== Chlorophyll a-b binding protein, chloroplastic (LOC100783223), Glycine max ==

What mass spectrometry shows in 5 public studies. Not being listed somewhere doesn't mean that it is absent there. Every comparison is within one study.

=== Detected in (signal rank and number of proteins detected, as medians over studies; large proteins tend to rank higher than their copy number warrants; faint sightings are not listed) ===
- leaf  no. 320 of 1800 (4 studies, 86 to 590)
- leaf (Glycine max with Tetranychus urticae)  no. 270 of 840 (1 study)
- root  no. 3100 of 5500 (1 study)

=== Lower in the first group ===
- Tetranychus urticae infestation (21 days) vs not infested — leaves of soybean plants (Glycine max) — 2.4-fold (n=3)